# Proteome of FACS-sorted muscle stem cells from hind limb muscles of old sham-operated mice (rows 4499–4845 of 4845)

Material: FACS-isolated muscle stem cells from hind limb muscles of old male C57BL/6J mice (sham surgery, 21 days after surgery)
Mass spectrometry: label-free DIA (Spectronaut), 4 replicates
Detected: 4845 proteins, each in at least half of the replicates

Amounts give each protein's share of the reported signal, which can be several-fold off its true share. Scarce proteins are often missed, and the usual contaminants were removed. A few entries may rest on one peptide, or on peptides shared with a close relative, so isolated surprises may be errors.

Mettl14 N(6)-adenosine-methyltransferase non-catalytic subunit METTL14  8.4 ppm
Tspan31 Tetraspanin-31  8.3 ppm
Cby1 Protein chibby homolog 1  8.3 ppm, detected in 3 of 4
Ints8 Integrator complex subunit 8  8.2 ppm
Diaph1 Protein diaphanous homolog 1  8.2 ppm
Med27 Mediator of RNA polymerase II transcription subunit 27  8.1 ppm
Tax1bp1 Tax1-binding protein 1 homolog  8.1 ppm
Scai Protein SCAI  8.1 ppm, detected in 3 of 4
Cops7b COP9 signalosome complex subunit 7b  8.1 ppm
Fosl2 Fos-related antigen 2  8.1 ppm
Hint3 Adenosine 5'-monophosphoramidase HINT3  8.1 ppm
Rnf114 E3 ubiquitin-protein ligase RNF114  8.1 ppm, detected in 3 of 4
Hspb6 Heat shock protein beta-6  8.1 ppm
Ints4 Integrator complex subunit 4  8.1 ppm
Mdc1 Mediator of DNA damage checkpoint protein 1  8 ppm
Rab31 Ras-related protein Rab-31  8 ppm
Slc1a4 Neutral amino acid transporter A  8 ppm
Fundc1 FUN14 domain-containing protein 1  8 ppm, detected in 3 of 4
Mbd3 Methyl-CpG-binding domain protein 3  8 ppm
Spice1 Spindle and centriole-associated protein 1  8 ppm
Akt3 RAC-gamma serine/threonine-protein kinase  8 ppm, detected in 3 of 4
Psmd10 26S proteasome non-ATPase regulatory subunit 10  7.9 ppm
Hycc1 Hyccin  7.9 ppm
Gda Guanine deaminase  7.9 ppm
Prrc2b Protein PRRC2B  7.9 ppm, detected in 3 of 4
Arl5c/Arl5a/Arl5b ADP-ribosylation factor-like protein 5C  7.8 ppm, detected in 3 of 4
Kcnn3 Small conductance calcium-activated potassium channel protein 3  7.8 ppm, detected in 2 of 4
Dnah8 Dynein axonemal heavy chain 8  7.8 ppm, detected in 3 of 4
Acox3 Peroxisomal acyl-coenzyme A oxidase 3  7.8 ppm
Gas7 Growth arrest-specific protein 7  7.7 ppm, detected in 3 of 4
Pus10 tRNA pseudouridine synthase Pus10  7.7 ppm
Smpx Small muscular protein  7.7 ppm
Mboat7 Membrane-bound acylglycerophosphatidylinositol O-acyltransferase MBOAT7  7.7 ppm
Limd2 LIM domain-containing protein 2  7.6 ppm, detected in 3 of 4
Pde2a cGMP-dependent 3',5'-cyclic phosphodiesterase  7.6 ppm, detected in 3 of 4
Abhd10 Palmitoyl-protein thioesterase ABHD10, mitochondrial  7.6 ppm
P3h1 Prolyl 3-hydroxylase 1  7.6 ppm
Ddx59 Probable ATP-dependent RNA helicase DDX59  7.6 ppm
Cntfr Ciliary neurotrophic factor receptor subunit alpha  7.6 ppm
Spen Msx2-interacting protein  7.6 ppm
Fgf1 Fibroblast growth factor 1  7.6 ppm
Pwp2 Periodic tryptophan protein 2 homolog  7.5 ppm
Syngap1 Ras/Rap GTPase-activating protein SynGAP  7.5 ppm, detected in 2 of 4
Pno1 RNA-binding protein PNO1  7.5 ppm
Unkl Putative E3 ubiquitin-protein ligase UNKL  7.5 ppm, detected in 3 of 4
Ep300 Histone acetyltransferase p300  7.5 ppm
Pef1 Peflin  7.4 ppm
Rmnd5a E3 ubiquitin-protein ligase RMND5A  7.3 ppm, detected in 3 of 4
Wipi1 WD repeat domain phosphoinositide-interacting protein 1  7.3 ppm
Myl4 Myosin light chain 4  7.3 ppm, detected in 2 of 4
Bsdc1 BSD domain-containing protein 1  7.2 ppm
Dtna Dystrobrevin alpha  7.2 ppm
Igsf3 Immunoglobulin superfamily member 3  7.2 ppm
Taf5 Transcription initiation factor TFIID subunit 5  7.1 ppm
Art3 Ecto-ADP-ribosyltransferase 3  7.1 ppm, detected in 3 of 4
Wdr35 WD repeat-containing protein 35  7.1 ppm
Cab39l Calcium-binding protein 39-like  7.1 ppm, detected in 3 of 4
Ppfibp2 Liprin-beta-2  7.1 ppm
P0C913 Overexpressed in colon carcinoma 1 protein homolog  7.1 ppm, detected in 2 of 4
Ubr5 E3 ubiquitin-protein ligase UBR5  7 ppm
Cdk12 Cyclin-dependent kinase 12  7 ppm
Gng2 Guanine nucleotide-binding protein G(I)/G(S)/G(O) subunit gamma-2  7 ppm, detected in 2 of 4
Rsrp1 Arginine/serine-rich protein 1  7 ppm
Rpia Ribose-5-phosphate isomerase  7 ppm
Sil1 Nucleotide exchange factor SIL1  7 ppm
Arl15 ADP-ribosylation factor-like protein 15  6.9 ppm
Rfc5 Replication factor C subunit 5  6.9 ppm, detected in 3 of 4
Fam20b Glycosaminoglycan xylosylkinase  6.9 ppm
Calhm5 Calcium homeostasis modulator protein 5  6.9 ppm
Ccdc8 Coiled-coil domain-containing protein 8 homolog  6.9 ppm
Dhx40 Probable ATP-dependent RNA helicase DHX40  6.9 ppm
Trmt61a tRNA (adenine(58)-N(1))-methyltransferase catalytic subunit TRMT61A  6.9 ppm
Usp48 Ubiquitin carboxyl-terminal hydrolase 48  6.9 ppm
Cog8 Conserved oligomeric Golgi complex subunit 8  6.9 ppm, detected in 3 of 4
Dab2ip Disabled homolog 2-interacting protein  6.8 ppm, detected in 3 of 4
Rictor Rapamycin-insensitive companion of mTOR  6.8 ppm
Emsy BRCA2-interacting transcriptional repressor EMSY  6.8 ppm
Popdc1 Popeye domain-containing protein 1  6.8 ppm, detected in 2 of 4
Afap1l2 Actin filament-associated protein 1-like 2  6.7 ppm, detected in 3 of 4
Use1 Vesicle transport protein USE1  6.7 ppm
Snap47 Synaptosomal-associated protein 47  6.7 ppm
Mrpl49 Large ribosomal subunit protein mL49  6.7 ppm, detected in 3 of 4
Pam16 Mitochondrial import inner membrane translocase subunit TIM16  6.6 ppm
Ints10 Integrator complex subunit 10  6.6 ppm, detected in 3 of 4
Nat14 Probable N-acetyltransferase 14  6.6 ppm, detected in 3 of 4
Cactin Splicing factor Cactin  6.6 ppm
Ddx52 Probable ATP-dependent RNA helicase DDX52  6.5 ppm
Fez2 Fasciculation and elongation protein zeta-2  6.5 ppm
Wdr81 WD repeat-containing protein 81  6.5 ppm, detected in 3 of 4
Atf1 Cyclic AMP-dependent transcription factor ATF-1  6.5 ppm
Tram1 Translocating chain-associated membrane protein 1  6.5 ppm, detected in 3 of 4
Commd4 COMM domain-containing protein 4  6.5 ppm
Dph5 Diphthine methyl ester synthase  6.4 ppm, detected in 2 of 4
Syde1 Rho GTPase-activating protein SYDE1  6.4 ppm, detected in 3 of 4
Wdr47 WD repeat-containing protein 47  6.3 ppm
Imp4 U3 small nucleolar ribonucleoprotein protein IMP4  6.3 ppm, detected in 3 of 4
Tanc1 Protein TANC1  6.3 ppm, detected in 3 of 4
Vps33b Vacuolar protein sorting-associated protein 33B  6.2 ppm
Ctc1 CST complex subunit CTC1  6.2 ppm
Itga3 Integrin alpha-3  6.2 ppm, detected in 3 of 4
Hacl1 2-hydroxyacyl-CoA lyase 1  6.2 ppm
Nkiras2 NF-kappa-B inhibitor-interacting Ras-like protein 2  6.2 ppm, detected in 3 of 4
Elovl5 Very long chain fatty acid elongase 5  6.2 ppm, detected in 3 of 4
Klk14 Kallikrein-14  6.2 ppm, detected in 3 of 4
Cog1 Conserved oligomeric Golgi complex subunit 1  6.2 ppm
Znf598 E3 ubiquitin-protein ligase ZNF598  6.2 ppm
Tor3a Torsin-3A  6.2 ppm
Lman2l VIP36-like protein  6.1 ppm, detected in 2 of 4
Atp7a Copper-transporting ATPase 1  6.1 ppm
Vkorc1l1 Vitamin K epoxide reductase complex subunit 1-like protein 1  6 ppm
C1s2/C1s1 Complement C1s-1 subcomponent  6 ppm
F13a1 Coagulation factor XIII A chain  6 ppm, detected in 2 of 4
Otud7b OTU domain-containing protein 7B  6 ppm, detected in 3 of 4
Cog2 Conserved oligomeric Golgi complex subunit 2  6 ppm, detected in 3 of 4
Itch E3 ubiquitin-protein ligase Itchy  6 ppm
Bcl2 Apoptosis regulator Bcl-2  6 ppm, detected in 3 of 4
Dap3 Small ribosomal subunit protein mS29  6 ppm
Sra1 Steroid receptor RNA activator 1  6 ppm, detected in 2 of 4
Slc30a5 Proton-coupled zinc antiporter SLC30A5  6 ppm
Mpg DNA-3-methyladenine glycosylase  6 ppm, detected in 2 of 4
Srfbp1 Serum response factor-binding protein 1  5.9 ppm, detected in 3 of 4
Q9CPS8 Small membrane A-kinase anchor protein  5.9 ppm, detected in 3 of 4
Adck1 AarF domain-containing protein kinase 1  5.9 ppm, detected in 3 of 4
Dnase1l1 Deoxyribonuclease-1-like 1  5.9 ppm
Stx16 Syntaxin-16  5.9 ppm
Tyw1 S-adenosyl-L-methionine-dependent tRNA 4-demethylwyosine synthase TYW1  5.8 ppm
Eif1ad Probable RNA-binding protein EIF1AD  5.8 ppm
Kansl3 KAT8 regulatory NSL complex subunit 3  5.8 ppm
Myo10 Unconventional myosin-X  5.8 ppm, detected in 2 of 4
Lrba Lipopolysaccharide-responsive and beige-like anchor protein  5.8 ppm
Abcc1 Multidrug resistance-associated protein 1  5.8 ppm
Pop7 Ribonuclease P protein subunit p20  5.8 ppm, detected in 3 of 4
Ints5 Integrator complex subunit 5  5.7 ppm
Rftn1 Raftlin  5.7 ppm
rp9 Retinitis pigmentosa 9 protein homolog  5.7 ppm
Pkia cAMP-dependent protein kinase inhibitor alpha  5.7 ppm
Znf24 Zinc finger protein 24  5.6 ppm, detected in 3 of 4
Pitx3/Pitx1/Pitx2 Pituitary homeobox 3  5.6 ppm, detected in 3 of 4
Dpp9 Dipeptidyl peptidase 9  5.6 ppm, detected in 3 of 4
Slc38a2 Sodium-coupled neutral amino acid symporter 2  5.6 ppm, detected in 3 of 4
S100b Protein S100-B  5.6 ppm
Pwp1 Periodic tryptophan protein 1 homolog  5.5 ppm, detected in 2 of 4
Elovl1 Very long chain fatty acid elongase 1  5.5 ppm
Fv4 MLV-related proviral Env polyprotein  5.5 ppm
Brd8 Bromodomain-containing protein 8  5.5 ppm
Faim Fas apoptotic inhibitory molecule 1  5.5 ppm, detected in 2 of 4
Map3k6 Mitogen-activated protein kinase kinase kinase 6  5.5 ppm
Slc2a4 Solute carrier family 2, facilitated glucose transporter member 4  5.5 ppm
Mkrn2 E3 ubiquitin-protein ligase makorin-2  5.3 ppm, detected in 2 of 4
Hectd1 E3 ubiquitin-protein ligase HECTD1  5.3 ppm
Plpp1 Phospholipid phosphatase 1  5.3 ppm
Aplf Aprataxin and PNK-like factor  5.2 ppm
Cntln Centlein  5.2 ppm
Naf1 H/ACA ribonucleoprotein complex non-core subunit NAF1  5.2 ppm, detected in 3 of 4
Exd2 Exonuclease 3'-5' domain-containing protein 2  5.2 ppm
Neo1 Neogenin  5.2 ppm, detected in 3 of 4
Kif13a Kinesin-like protein KIF13A  5.2 ppm
Colec12 Collectin-12  5.1 ppm, detected in 3 of 4
Mau2 MAU2 chromatid cohesion factor homolog  5.1 ppm, detected in 3 of 4
Fn1 Fibronectin  5.1 ppm
Naprt Nicotinate phosphoribosyltransferase  5.1 ppm, detected in 2 of 4
Adcy2 Adenylate cyclase type 2  5.1 ppm, detected in 3 of 4
Ptgis Prostacyclin synthase  5.1 ppm
Slc25a10 Mitochondrial dicarboxylate carrier  5.1 ppm, detected in 3 of 4
Tle1/Tle4/Tle2 Transducin-like enhancer protein 1  5.1 ppm, detected in 3 of 4
Camk2a Calcium/calmodulin-dependent protein kinase type II subunit alpha  5.1 ppm, detected in 2 of 4
Mybl1 Myb-related protein A  5 ppm, detected in 3 of 4
Pstpip2 Proline-serine-threonine phosphatase-interacting protein 2  5 ppm
Sorl1 Sortilin-related receptor  5 ppm, detected in 3 of 4
Elof1 Transcription elongation factor 1 homolog  4.9 ppm, detected in 2 of 4
Mrpl33 Large ribosomal subunit protein bL33m  4.9 ppm, detected in 3 of 4
Yaf2 YY1-associated factor 2  4.9 ppm
Exoc2 Exocyst complex component 2  4.8 ppm
Zkscan1 Zinc finger protein with KRAB and SCAN domains 1  4.8 ppm
Eogt EGF domain-specific O-linked N-acetylglucosamine transferase  4.8 ppm
Msh3 DNA mismatch repair protein Msh3  4.8 ppm, detected in 3 of 4
Lama3 Laminin subunit alpha-3  4.8 ppm, detected in 3 of 4
Tfeb Transcription factor EB  4.7 ppm
Cadm4 Cell adhesion molecule 4  4.7 ppm
Wbp4 WW domain-binding protein 4  4.7 ppm, detected in 2 of 4
Odr4 Protein odr-4 homolog  4.7 ppm, detected in 3 of 4
Nxn Nucleoredoxin  4.6 ppm, detected in 3 of 4
Lims2 LIM and senescent cell antigen-like-containing domain protein 2  4.6 ppm
Maged1 Melanoma-associated antigen D1  4.6 ppm
Gabpb1 GA-binding protein subunit beta-1  4.6 ppm
Mtcl2 Microtubule cross-linking factor 2  4.5 ppm
mt-Co3 Cytochrome c oxidase subunit 3  4.4 ppm, detected in 2 of 4
Nsmce2 E3 SUMO-protein ligase NSE2  4.3 ppm, detected in 2 of 4
Tprg1l Tumor protein p63-regulated gene 1-like protein  4.3 ppm, detected in 3 of 4
Galt Galactose-1-phosphate uridylyltransferase  4.3 ppm, detected in 3 of 4
Nmnat1 Nicotinamide/nicotinic acid mononucleotide adenylyltransferase 1  4.3 ppm, detected in 2 of 4
Nab2 NGFI-A-binding protein 2  4.3 ppm
Piezo1 Piezo-type mechanosensitive ion channel component 1  4.2 ppm
Bmal1 Basic helix-loop-helix ARNT-like protein 1  4.2 ppm, detected in 2 of 4
Wipi2 WD repeat domain phosphoinositide-interacting protein 2  4.2 ppm, detected in 2 of 4
Plscr4 Phospholipid scramblase 4  4.2 ppm, detected in 3 of 4
Fkbp11 Peptidyl-prolyl cis-trans isomerase FKBP11  4.1 ppm, detected in 2 of 4
Mrpl38 Large ribosomal subunit protein mL38  4 ppm, detected in 3 of 4
Lss Lanosterol synthase  4 ppm, detected in 2 of 4
Cog4 Conserved oligomeric Golgi complex subunit 4  4 ppm, detected in 3 of 4
Rnf169 E3 ubiquitin-protein ligase RNF169  4 ppm, detected in 2 of 4
Med12 Mediator of RNA polymerase II transcription subunit 12  3.9 ppm
Wdr45b WD repeat domain phosphoinositide-interacting protein 3  3.9 ppm, detected in 3 of 4
Eif4e2 Eukaryotic translation initiation factor 4E type 2  3.9 ppm
Cwf19l2 CWF19-like protein 2  3.8 ppm, detected in 3 of 4
Supt4h1a/Supt4h1b Transcription elongation factor SPT4-A  3.8 ppm, detected in 3 of 4
Arfrp1 ADP-ribosylation factor-related protein 1  3.8 ppm
Arhgap29 Rho GTPase-activating protein 29  3.8 ppm
Dbf4 Protein DBF4 homolog A  3.7 ppm, detected in 2 of 4
Naaa N-acylethanolamine-hydrolyzing acid amidase  3.7 ppm, detected in 2 of 4
Tmem263 Transmembrane protein 263  3.7 ppm, detected in 2 of 4
Eef2k Eukaryotic elongation factor 2 kinase  3.6 ppm, detected in 3 of 4
Sphk2 Sphingosine kinase 2  3.6 ppm, detected in 3 of 4
Arap1 Arf-GAP with Rho-GAP domain, ANK repeat and PH domain-containing protein 1  3.6 ppm, detected in 3 of 4
Nob1 RNA-binding protein NOB1  3.6 ppm, detected in 3 of 4
Ubr2 E3 ubiquitin-protein ligase UBR2  3.5 ppm
Clptm1l Lipid scramblase CLPTM1L  3.5 ppm, detected in 3 of 4
Atxn3 Ataxin-3  3.4 ppm
Pycard Apoptosis-associated speck-like protein containing a CARD  3.4 ppm, detected in 2 of 4
Cstf2t Cleavage stimulation factor subunit 2 tau variant  3.4 ppm, detected in 3 of 4
Q9CYI0 Protein Njmu-R1  3.4 ppm, detected in 3 of 4
Dap Death-associated protein 1  3.3 ppm, detected in 2 of 4
Me1 NADP-dependent malic enzyme  3.3 ppm, detected in 2 of 4
Ercc1 DNA excision repair protein ERCC-1  3.3 ppm
Abhd4 (Lyso)-N-acylphosphatidylethanolamine lipase  3.3 ppm, detected in 3 of 4
Tmem129 E3 ubiquitin-protein ligase TM129  3.3 ppm, detected in 2 of 4
Gga2 ADP-ribosylation factor-binding protein GGA2  3.3 ppm, detected in 3 of 4
Med31 Mediator of RNA polymerase II transcription subunit 31  3.2 ppm
Casp8 Caspase-8  3.2 ppm, detected in 2 of 4
Ddx31 ATP-dependent DNA helicase DDX31  3.2 ppm
Ptprj Receptor-type tyrosine-protein phosphatase eta  3.2 ppm, detected in 3 of 4
Mrpl57 Large ribosomal subunit protein mL63  3.2 ppm
Polr3b DNA-directed RNA polymerase III subunit RPC2  3.2 ppm
Sdr9c7 Short-chain dehydrogenase/reductase family 9C member 7  3.2 ppm, detected in 2 of 4
Oxnad1 Oxidoreductase NAD-binding domain-containing protein 1  3.1 ppm, detected in 3 of 4
Hirip3 HIRA-interacting protein 3  3.1 ppm, detected in 3 of 4
Ralgapb Ral GTPase-activating protein subunit beta  3.1 ppm, detected in 2 of 4
Prkd2 Serine/threonine-protein kinase D2  3.1 ppm
Krcc1 Lysine-rich coiled-coil protein 1  3 ppm, detected in 3 of 4
Ap4s1 AP-4 complex subunit sigma-1  3 ppm, detected in 2 of 4
Grik3 Glutamate receptor ionotropic, kainate 3  2.9 ppm, detected in 2 of 4
Gxylt2 Glucoside xylosyltransferase 2  2.9 ppm
Esr1 Estrogen receptor  2.8 ppm, detected in 2 of 4
Riox2 Ribosomal oxygenase 2  2.8 ppm, detected in 2 of 4
Ofd1 Centriole and centriolar satellite protein OFD1  2.8 ppm
Bag4 BAG family molecular chaperone regulator 4  2.8 ppm, detected in 2 of 4
Kpna2 Importin subunit alpha-1  2.7 ppm, detected in 2 of 4
Ptprf Receptor-type tyrosine-protein phosphatase F  2.7 ppm, detected in 3 of 4
Cdon Cell adhesion molecule-related/down-regulated by oncogenes  2.7 ppm, detected in 2 of 4
Isoc2b Isochorismatase domain-containing protein 2B  2.7 ppm
Usp24 Ubiquitin carboxyl-terminal hydrolase 24  2.7 ppm, detected in 3 of 4
Lmbrd2 G-protein coupled receptor-associated protein LMBRD2  2.6 ppm, detected in 2 of 4
Mrpl10 Large ribosomal subunit protein uL10m  2.6 ppm
Ergic2 Endoplasmic reticulum-Golgi intermediate compartment protein 2  2.6 ppm, detected in 2 of 4
Hspbp1 Hsp70-binding protein 1  2.6 ppm, detected in 2 of 4
Smg7 Nonsense-mediated mRNA decay factor SMG7  2.6 ppm, detected in 2 of 4
Prkci Protein kinase C iota type  2.5 ppm, detected in 2 of 4
Eya3 Protein phosphatase EYA3  2.5 ppm, detected in 2 of 4
Rhoj Rho-related GTP-binding protein RhoJ  2.5 ppm, detected in 3 of 4
Xaf1 XIAP-associated factor 1  2.4 ppm, detected in 2 of 4
mt-Nd3 NADH-ubiquinone oxidoreductase chain 3  2.4 ppm, detected in 2 of 4
Bche Cholinesterase  2.4 ppm, detected in 2 of 4
Tmem126a Transmembrane protein 126A  2.4 ppm
Mapk8 Mitogen-activated protein kinase 8  2.4 ppm, detected in 2 of 4
Tmem258 Dolichyl-diphosphooligosaccharide--protein glycosyltransferase subunit TMEM258  2.4 ppm, detected in 2 of 4
Zer1 Protein zer-1 homolog  2.3 ppm, detected in 2 of 4
Recql ATP-dependent DNA helicase Q1  2.3 ppm
Gpaa1 GPI-anchor transamidase component GPAA1  2.3 ppm, detected in 2 of 4
Pigu GPI-anchor transamidase component PIGU  2.3 ppm, detected in 2 of 4
Fbxo30 F-box only protein 30  2.3 ppm, detected in 2 of 4
Casc3 Protein CASC3  2.2 ppm
Sgpp1 Sphingosine-1-phosphate phosphatase 1  2.2 ppm, detected in 2 of 4
Thtpa Thiamine-triphosphatase  2.2 ppm, detected in 3 of 4
Ldb1 LIM domain-binding protein 1  2.2 ppm, detected in 2 of 4
Galnt17 Polypeptide N-acetylgalactosaminyltransferase 17  2.2 ppm, detected in 2 of 4
Ric1 Guanine nucleotide exchange factor subunit RIC1  2.1 ppm, detected in 3 of 4
Cfap36 Cilia- and flagella-associated protein 36  2.1 ppm
Gtf3c6 General transcription factor 3C polypeptide 6  2.1 ppm, detected in 2 of 4
Isg15 Ubiquitin-like protein ISG15  2.1 ppm, detected in 2 of 4
Nmt2 Glycylpeptide N-tetradecanoyltransferase 2  2.1 ppm, detected in 2 of 4
Usp34 Ubiquitin carboxyl-terminal hydrolase 34  2 ppm, detected in 3 of 4
Yars2 Tyrosine--tRNA ligase, mitochondrial  2 ppm, detected in 2 of 4
Sik3 Serine/threonine-protein kinase SIK3  2 ppm, detected in 2 of 4
Pde7b 3',5'-cyclic-AMP phosphodiesterase 7B  2 ppm, detected in 2 of 4
Slc25a42 Mitochondrial coenzyme A transporter SLC25A42  1.9 ppm, detected in 2 of 4
Pex5 Peroxisomal targeting signal 1 receptor  1.9 ppm, detected in 2 of 4
Crppa D-ribitol-5-phosphate cytidylyltransferase  1.9 ppm, detected in 3 of 4
Mrps31 Small ribosomal subunit protein mS31  1.8 ppm, detected in 3 of 4
Gpr89 Golgi pH regulator  1.8 ppm, detected in 2 of 4
Noc4l Nucleolar complex protein 4 homolog  1.8 ppm, detected in 3 of 4
Mms19 MMS19 nucleotide excision repair protein homolog  1.8 ppm, detected in 3 of 4
Bbx HMG box transcription factor BBX  1.7 ppm, detected in 2 of 4
Myo9b Unconventional myosin-IXb  1.7 ppm, detected in 2 of 4
Fndc3a Fibronectin type-III domain-containing protein 3A  1.7 ppm, detected in 2 of 4
Rtkn Rhotekin  1.7 ppm, detected in 2 of 4
Rab43 Ras-related protein Rab-43  1.6 ppm, detected in 2 of 4
Gimap4 GTPase IMAP family member 4  1.6 ppm, detected in 2 of 4
Prim2 DNA primase large subunit  1.6 ppm, detected in 2 of 4
Arhgef40 Rho guanine nucleotide exchange factor 40  1.6 ppm, detected in 2 of 4
Xirp1 Xin actin-binding repeat-containing protein 1  1.6 ppm
Tspan14 Tetraspanin-14  1.5 ppm, detected in 2 of 4
Gle1 mRNA export factor GLE1  1.5 ppm, detected in 2 of 4
Phf21a PHD finger protein 21A  1.5 ppm, detected in 2 of 4
Smad1 Mothers against decapentaplegic homolog 1  1.5 ppm, detected in 2 of 4
Stard13 StAR-related lipid transfer protein 13  1.5 ppm, detected in 2 of 4
Rabggta Geranylgeranyl transferase type-2 subunit alpha  1.5 ppm, detected in 2 of 4
Anapc13 Anaphase-promoting complex subunit 13  1.4 ppm, detected in 2 of 4
Taf7 Transcription initiation factor TFIID subunit 7  1.4 ppm
Ndufaf4 NADH dehydrogenase [ubiquinone] 1 alpha subcomplex assembly factor 4  1.4 ppm, detected in 2 of 4
Gatm Glycine amidinotransferase, mitochondrial  1.4 ppm, detected in 2 of 4
Nsrp1 Nuclear speckle splicing regulatory protein 1  1.4 ppm
Tmem231 Transmembrane protein 231  1.3 ppm, detected in 2 of 4
Khdc4 KH homology domain-containing protein 4  1.3 ppm, detected in 2 of 4
Tnc Tenascin  1.3 ppm, detected in 2 of 4
Mrpl30 Large ribosomal subunit protein uL30m  1.2 ppm, detected in 2 of 4
Ubr7 Putative E3 ubiquitin-protein ligase UBR7  1.2 ppm, detected in 2 of 4
Nbea Neurobeachin  1.2 ppm, detected in 2 of 4
Esf1 ESF1 homolog  1.2 ppm, detected in 2 of 4
Cpe Carboxypeptidase E  1.1 ppm, detected in 2 of 4
Riok2 Serine/threonine-protein kinase RIO2  1.1 ppm, detected in 2 of 4
Fhip2a FHF complex subunit HOOK interacting protein 2A  1 ppm, detected in 2 of 4
Slx9 Ribosome biogenesis protein SLX9 homolog  1 ppm, detected in 2 of 4
Edem3 ER degradation-enhancing alpha-mannosidase-like protein 3  1 ppm, detected in 2 of 4
Trarg1 Trafficking regulator of GLUT4 1  0.98 ppm, detected in 2 of 4
Aktip AKT-interacting protein  0.97 ppm, detected in 2 of 4
Snx21 Sorting nexin-21  0.96 ppm, detected in 2 of 4
Eed Polycomb protein EED  0.94 ppm, detected in 2 of 4
Sdcbp Syntenin-1  0.93 ppm, detected in 3 of 4
Ltv1 Protein LTV1 homolog  0.93 ppm, detected in 2 of 4
Rhoq Rho-related GTP-binding protein RhoQ  0.92 ppm, detected in 3 of 4
Tnfaip8 Tumor necrosis factor alpha-induced protein 8  0.91 ppm, detected in 2 of 4
Thap12 52 kDa repressor of the inhibitor of the protein kinase  0.9 ppm, detected in 3 of 4
Gtf2h3 General transcription factor IIH subunit 3  0.89 ppm, detected in 2 of 4
Actr6 Actin-related protein 6  0.74 ppm, detected in 2 of 4
Dhtkd1 2-oxoadipate dehydrogenase complex component E1  0.73 ppm, detected in 2 of 4
Bad Bcl2-associated agonist of cell death  0.73 ppm, detected in 2 of 4
Tnrc6c Trinucleotide repeat-containing gene 6C protein  0.65 ppm
Tent4b Terminal nucleotidyltransferase 4B  0.64 ppm
Svil Supervillin  0.54 ppm, detected in 2 of 4
Lpcat1 Lysophosphatidylcholine acyltransferase 1  0.49 ppm, detected in 2 of 4
Polr1a DNA-directed RNA polymerase I subunit RPA1  0.49 ppm, detected in 2 of 4
Tubgcp3 Gamma-tubulin complex component 3  0.48 ppm, detected in 2 of 4
C2cd5 C2 domain-containing protein 5  0.42 ppm, detected in 2 of 4
Ercc4 DNA repair endonuclease XPF  0.4 ppm, detected in 2 of 4
Rbm12b1 RNA-binding protein 12B-A  0.38 ppm, detected in 2 of 4
Atp2c1 Calcium-transporting ATPase type 2C member 1  0.31 ppm, detected in 2 of 4
Fmnl1 Formin-like protein 1  0.2 ppm, detected in 2 of 4